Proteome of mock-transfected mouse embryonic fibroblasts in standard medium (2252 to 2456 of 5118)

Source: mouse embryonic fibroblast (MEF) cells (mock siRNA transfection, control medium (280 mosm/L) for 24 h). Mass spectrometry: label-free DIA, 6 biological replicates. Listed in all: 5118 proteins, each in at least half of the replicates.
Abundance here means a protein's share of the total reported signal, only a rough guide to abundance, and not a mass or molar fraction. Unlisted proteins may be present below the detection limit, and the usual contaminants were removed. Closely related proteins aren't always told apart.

| Rank | Gene name | Description | Share (ppm) |
| --- | --- | --- | --- |
| 2252 | Inf2 | Inverted formin-2 | 50 |
| 2253 | Cyp1b1 | Cytochrome P450 1B1 | 50 |
| 2254 | Mrps33 | Small ribosomal subunit protein mS33 | 50 |
| 2255 | Sf3b4 | Splicing factor 3B subunit 4 | 49 |
| 2256 | Rela | Transcription factor p65 | 49 |
| 2257 | Spag7 | Sperm-associated antigen 7 | 49 |
| 2258 | Bpnt2 | Golgi-resident adenosine 3',5'-bisphosphate 3'-phosphatase | 49 |
| 2259 | Zc2hc1a | Zinc finger C2HC domain-containing protein 1A | 49 |
| 2260 | Vmp1 | Vacuole membrane protein 1 | 49 |
| 2261 | Yars2 | Tyrosine--tRNA ligase, mitochondrial | 49 |
| 2262 | Polr1d | DNA-directed RNA polymerases I and III subunit RPAC2 | 49 |
| 2263 | Eea1 | Early endosome antigen 1 | 49 |
| 2264 | Slx9 | Ribosome biogenesis protein SLX9 homolog | 49 |
| 2265 | Akr7a2 | Aflatoxin B1 aldehyde reductase member 2 | 49 |
| 2266 | Mrpl50 | Large ribosomal subunit protein mL50 | 49 |
| 2267 | Lipa | Lysosomal acid lipase/cholesteryl ester hydrolase | 49 |
| 2268 | Paip1 | Polyadenylate-binding protein-interacting protein 1 | 49 |
| 2269 | Pnkp | Bifunctional polynucleotide phosphatase/kinase | 49 |
| 2270 | Hmgcl | Hydroxymethylglutaryl-CoA lyase, mitochondrial | 49 |
| 2271 | Ppp4r2 | Serine/threonine-protein phosphatase 4 regulatory subunit 2 | 49 |
| 2272 | Gipc1 | PDZ domain-containing protein GIPC1 | 49 |
| 2273 | Adam9 | Disintegrin and metalloproteinase domain-containing protein 9 | 49 |
| 2274 | Tram1 | Translocating chain-associated membrane protein 1 | 49 |
| 2275 | Chmp5 | Charged multivesicular body protein 5 | 49 |
| 2276 | Dock7 | Dedicator of cytokinesis protein 7 | 49 |
| 2277 | Pafah1b2 | Platelet-activating factor acetylhydrolase IB subunit alpha2 | 49 |
| 2278 | Cul2 | Cullin-2 | 49 |
| 2279 | Smap | Small acidic protein | 49 |
| 2280 | Ahsa2 | Activator of 90 kDa heat shock protein ATPase homolog 2 | 49 |
| 2281 | Jade3 | Protein Jade-3 | 49 |
| 2282 | Cul5 | Cullin-5 | 49 |
| 2283 | Fhl1 | Four and a half LIM domains protein 1 | 49 |
| 2284 | Fah | Fumarylacetoacetase | 49 |
| 2285 | Cers2 | Ceramide synthase 2 | 48 |
| 2286 | Clns1a | Methylosome subunit pICln | 48 |
| 2287 | Dmap1 | DNA methyltransferase 1-associated protein 1 | 48 |
| 2288 | Itpa | Inosine triphosphate pyrophosphatase | 48 |
| 2289 | Lig3 | DNA ligase 3 | 48 |
| 2290 | Naga | Alpha-N-acetylgalactosaminidase | 48 |
| 2291 | Tns3 | Tensin-3 | 48 |
| 2292 | Pbdc1 | Protein PBDC1 | 48 |
| 2293 | Pcyox1 | Prenylcysteine oxidase 1 | 48 |
| 2294 | Tbcd | Tubulin-specific chaperone D | 48 |
| 2295 | Baz1a | Bromodomain adjacent to zinc finger domain protein 1A | 48 |
| 2296 | Vti1b | Vesicle transport through interaction with t-SNAREs homolog 1B | 48 |
| 2297 | Ddx24 | ATP-dependent RNA helicase DDX24 | 48 |
| 2298 | Gnaq | Guanine nucleotide-binding protein G(q) subunit alpha | 48 |
| 2299 | Grwd1 | Glutamate-rich WD repeat-containing protein 1 | 48 |
| 2300 | Lclat1 | Lysocardiolipin acyltransferase 1 | 48 |
| 2301 | Sympk | Symplekin | 48 |
| 2302 | Igfbp7 | Insulin-like growth factor-binding protein 7 | 48 |
| 2303 | Plscr1 | Phospholipid scramblase 1 | 48 |
| 2304 | Mrps30 | Large ribosomal subunit protein mL65 | 48 |
| 2305 | Ptgfrn | Prostaglandin F2 receptor negative regulator | 48 |
| 2306 | Rad50 | DNA repair protein RAD50 | 47 |
| 2307 | Nhp2 | H/ACA ribonucleoprotein complex subunit 2 | 47 |
| 2308 | Cox15 | Heme A synthase COX15 | 47 |
| 2309 | Gcdh | Glutaryl-CoA dehydrogenase, mitochondrial | 47 |
| 2310 | Mmp14 | Matrix metalloproteinase-14 | 47 |
| 2311 | Wdr33 | pre-mRNA 3' end processing protein WDR33 | 47 |
| 2312 | Anapc1 | Anaphase-promoting complex subunit 1 | 47 |
| 2313 | Ndufaf2 | NADH dehydrogenase [ubiquinone] 1 alpha subcomplex assembly factor 2 | 47 |
| 2314 | Tfip11 | Tuftelin-interacting protein 11 | 47 |
| 2315 | Nudt3 | Diphosphoinositol polyphosphate phosphohydrolase 1 | 47 |
| 2316 | Eps15l1 | Epidermal growth factor receptor substrate 15-like 1 | 47 |
| 2317 | Coq6 | Ubiquinone biosynthesis monooxygenase COQ6, mitochondrial | 47 |
| 2318 | Wdr70 | WD repeat-containing protein 70 | 47 |
| 2319 | Kctd5 | BTB/POZ domain-containing protein KCTD5 | 47 |
| 2320 | Nxn | Nucleoredoxin | 47 |
| 2321 | Stam2 | Signal transducing adapter molecule 2 | 47 |
| 2322 | Apool | MICOS complex subunit Mic27 | 47 |
| 2323 | Ccdc80 | Coiled-coil domain-containing protein 80 | 47 |
| 2324 | Ccdc47 | PAT complex subunit CCDC47 | 47 |
| 2325 | Eif1/Eif1b | Eukaryotic translation initiation factor 1 | 47 |
| 2326 | Gm2a | Ganglioside GM2 activator | 47 |
| 2327 | Hmox1 | Heme oxygenase 1 | 47 |
| 2328 | Atad1 | Outer mitochondrial transmembrane helix translocase | 47 |
| 2329 | Parp12 | Protein mono-ADP-ribosyltransferase PARP12 | 46 |
| 2330 | Mrpl41 | Large ribosomal subunit protein mL41 | 46 |
| 2331 | Elp2 | Elongator complex protein 2 | 46 |
| 2332 | Cdk6 | Cyclin-dependent kinase 6 | 46 |
| 2333 | Smpd3 | Sphingomyelin phosphodiesterase 3 | 46 |
| 2334 | Znf512 | Zinc finger protein 512 | 46 |
| 2335 | Scyl1 | N-terminal kinase-like protein | 46 |
| 2336 | Lancl1 | Glutathione S-transferase LANCL1 | 46 |
| 2337 | Sorbs3 | Vinexin | 46 |
| 2338 | Rprd1b | Regulation of nuclear pre-mRNA domain-containing protein 1B | 46 |
| 2339 | Bcam | Basal cell adhesion molecule | 46 |
| 2340 | Soat1 | Sterol O-acyltransferase 1 | 46 |
| 2341 | Mob1b/Mob1a | MOB kinase activator 1B | 46 |
| 2342 | Gadd45gip1 | Large ribosomal subunit protein mL64 | 46 |
| 2343 | Marchf5 | E3 ubiquitin-protein ligase MARCHF5 | 46 |
| 2344 | Kct2 | Keratinocyte-associated transmembrane protein 2 | 46 |
| 2345 | Parn | Poly(A)-specific ribonuclease PARN | 46 |
| 2346 | Nol10 | Nucleolar protein 10 | 46 |
| 2347 | Hs2st1 | Heparan sulfate 2-O-sulfotransferase 1 | 46 |
| 2348 | Cox7a2l | Cytochrome c oxidase subunit 7A2-like, mitochondrial | 46 |
| 2349 | Wiz | Protein Wiz | 46 |
| 2350 | Osgep | tRNA N6-adenosine threonylcarbamoyltransferase | 46 |
| 2351 | Map2k4 | Dual specificity mitogen-activated protein kinase kinase 4 | 46 |
| 2352 | Msmo1 | Methylsterol monooxygenase 1 | 46 |
| 2353 | Tex10 | Testis-expressed protein 10 | 46 |
| 2354 | Polr2d | DNA-directed RNA polymerase II subunit RPB4 | 46 |
| 2355 | Ermp1 | Endoplasmic reticulum metallopeptidase 1 | 46 |
| 2356 | Itsn2 | Intersectin-2 | 46 |
| 2357 | Eml4 | Echinoderm microtubule-associated protein-like 4 | 46 |
| 2358 | Cab39 | Calcium-binding protein 39 | 46 |
| 2359 | Dvl2 | Segment polarity protein dishevelled homolog DVL-2 | 46 |
| 2360 | Trim47 | E3 ubiquitin-protein ligase TRIM47 | 46 |
| 2361 | Cebpb | CCAAT/enhancer-binding protein beta | 46 |
| 2362 | Dhrs7b | Dehydrogenase/reductase SDR family member 7B | 46 |
| 2363 | Mmut | Methylmalonyl-CoA mutase, mitochondrial | 45 |
| 2364 | Cdkn2aip | CDKN2A-interacting protein | 45 |
| 2365 | Lypla2 | Acyl-protein thioesterase 2 | 45 |
| 2366 | Slc6a6 | Sodium- and chloride-dependent taurine transporter | 45 |
| 2367 | Thoc6 | THO complex subunit 6 homolog | 45 |
| 2368 | Gosr1 | Golgi SNAP receptor complex member 1 | 45 |
| 2369 | Ndufa6 | NADH dehydrogenase [ubiquinone] 1 alpha subcomplex subunit 6 | 45 |
| 2370 | Mrps14 | Small ribosomal subunit protein uS14m | 45 |
| 2371 | Ube2r2 | Ubiquitin-conjugating enzyme E2 R2 | 45 |
| 2372 | Rpa3 | Replication protein A 14 kDa subunit | 45 |
| 2373 | Vcan | Versican core protein | 45 |
| 2374 | Tox4 | TOX high mobility group box family member 4 | 45 |
| 2375 | Vamp7 | Vesicle-associated membrane protein 7 | 45 |
| 2376 | Nelfe | Negative elongation factor E | 45 |
| 2377 | Lypla1 | Acyl-protein thioesterase 1 | 45 |
| 2378 | Knstrn | Small kinetochore-associated protein | 45 |
| 2379 | Acox1 | Peroxisomal acyl-coenzyme A oxidase 1 | 45 |
| 2380 | Tsnax | Translin-associated protein X | 45 |
| 2381 | Ablim1 | Actin-binding LIM protein 1 | 45 |
| 2382 | Nsd2 | Histone-lysine N-methyltransferase NSD2 | 45 |
| 2383 | Mrps7 | Small ribosomal subunit protein uS7m | 45 |
| 2384 | Ndufs8 | NADH dehydrogenase [ubiquinone] iron-sulfur protein 8, mitochondrial | 45 |
| 2385 | Rai14 | Ankycorbin | 44 |
| 2386 | Mrpl21 | Large ribosomal subunit protein bL21m | 44 |
| 2387 | Prpf4 | U4/U6 small nuclear ribonucleoprotein Prp4 | 44 |
| 2388 | Ccdc86 | Coiled-coil domain-containing protein 86 | 44 |
| 2389 | Tars2 | Threonine--tRNA ligase, mitochondrial | 44 |
| 2390 | Gtf2f2 | General transcription factor IIF subunit 2 | 44 |
| 2391 | Mrps31 | Small ribosomal subunit protein mS31 | 44 |
| 2392 | Grsf1 | G-rich sequence factor 1 | 44 |
| 2393 | Nmt2 | Glycylpeptide N-tetradecanoyltransferase 2 | 44 |
| 2394 | Dsn1 | Kinetochore-associated protein DSN1 homolog | 44 |
| 2395 | Wt1 | Wilms tumor protein homolog | 44 |
| 2396 | Cd82 | CD82 antigen | 44 |
| 2397 | Brd3 | Bromodomain-containing protein 3 | 44 |
| 2398 | Ndufa8 | NADH dehydrogenase [ubiquinone] 1 alpha subcomplex subunit 8 | 44 |
| 2399 | Rraga | Ras-related GTP-binding protein A | 44 |
| 2400 | Mrpl14 | Large ribosomal subunit protein uL14m | 43 |
| 2401 | Sord | Sorbitol dehydrogenase | 43 |
| 2402 | Pigs | GPI-anchor transamidase component PIGS | 43 |
| 2403 | Sqor | Sulfide:quinone oxidoreductase, mitochondrial | 43 |
| 2404 | Plk1 | Serine/threonine-protein kinase PLK1 | 43 |
| 2405 | Polr2g | DNA-directed RNA polymerase II subunit RPB7 | 43 |
| 2406 | Utp6 | U3 small nucleolar RNA-associated protein 6 homolog | 43 |
| 2407 | Thoc7 | THO complex subunit 7 homolog | 43 |
| 2408 | Atp6ap1 | V-type proton ATPase subunit S1 | 43 |
| 2409 | Tsg101 | Tumor susceptibility gene 101 protein | 43 |
| 2410 | Phpt1 | 14 kDa phosphohistidine phosphatase | 43 |
| 2411 | Uchl3 | Ubiquitin carboxyl-terminal hydrolase isozyme L3 | 43 |
| 2412 | Xpnpep3 | Xaa-Pro aminopeptidase 3 | 43 |
| 2413 | Tubgcp2 | Gamma-tubulin complex component 2 | 43 |
| 2414 | Eny2 | Transcription and mRNA export factor ENY2 | 43 |
| 2415 | Anapc5 | Anaphase-promoting complex subunit 5 | 43 |
| 2416 | Asap1 | Arf-GAP with SH3 domain, ANK repeat and PH domain-containing protein 1 | 43 |
| 2417 | Xpo7 | Exportin-7 | 43 |
| 2418 | Fth1 | Ferritin heavy chain | 43 |
| 2419 | Rras | Ras-related protein R-Ras | 43 |
| 2420 | Rab3gap2 | Rab3 GTPase-activating protein non-catalytic subunit | 43 |
| 2421 | Polr1e | DNA-directed RNA polymerase I subunit RPA49 | 43 |
| 2422 | Orc1 | Origin recognition complex subunit 1 | 43 |
| 2423 | Mcam | Cell surface glycoprotein MUC18 | 43 |
| 2424 | Aak1 | AP2-associated protein kinase 1 | 43 |
| 2425 | Ythdf2 | YTH domain-containing family protein 2 | 43 |
| 2426 | Rbm26 | RNA-binding protein 26 | 43 |
| 2427 | Ctsl | Procathepsin L | 43 |
| 2428 | Rbm34 | RNA-binding protein 34 | 43 |
| 2429 | Lamtor1 | Ragulator complex protein LAMTOR1 | 43 |
| 2430 | Ctr9 | RNA polymerase-associated protein CTR9 homolog | 43 |
| 2431 | Map3k7 | Mitogen-activated protein kinase kinase kinase 7 | 43 |
| 2432 | Phldb1 | Pleckstrin homology-like domain family B member 1 | 42 |
| 2433 | Ppil2 | RING-type E3 ubiquitin-protein ligase PPIL2 | 42 |
| 2434 | Fstl1 | Follistatin-related protein 1 | 42 |
| 2435 | Myo18a | Unconventional myosin-XVIIIa | 42 |
| 2436 | Hexim1 | Protein HEXIM1 | 42 |
| 2437 | Rrp7a | Ribosomal RNA-processing protein 7 homolog A | 42 |
| 2438 | Dpm3 | Dolichol-phosphate mannosyltransferase subunit 3 | 42 |
| 2439 | Degs1 | Sphingolipid delta(4)-desaturase DES1 | 42 |
| 2440 | Kpna1 | Importin subunit alpha-5 | 42 |
| 2441 | Med1 | Mediator of RNA polymerase II transcription subunit 1 | 42 |
| 2442 | Sdad1 | Protein SDA1 homolog | 42 |
| 2443 | Sh3pxd2b | SH3 and PX domain-containing protein 2B | 42 |
| 2444 | Dtymk | Thymidylate kinase | 42 |
| 2445 | Rhot2 | Mitochondrial Rho GTPase 2 | 42 |
| 2446 | Tmem263 | Transmembrane protein 263 | 42 |
| 2447 | Rif1 | Telomere-associated protein RIF1 | 42 |
| 2448 | Washc1 | WASH complex subunit 1 | 42 |
| 2449 | Ddx41 | Probable ATP-dependent RNA helicase DDX41 | 42 |
| 2450 | Ap3d1 | AP-3 complex subunit delta-1 | 42 |
| 2451 | Vma12 | Vacuolar ATPase assembly protein VMA12 | 42 |
| 2452 | Morc2a | ATPase MORC2A | 42 |
| 2453 | Cst3 | Cystatin-C | 41 |
| 2454 | Ube2j1 | Ubiquitin-conjugating enzyme E2 J1 | 41 |
| 2455 | Shoc2 | Leucine-rich repeat protein SHOC-2 | 41 |
| 2456 | Spout1 | 28S rRNA (uridine-N(3))-methyltransferase | 41 |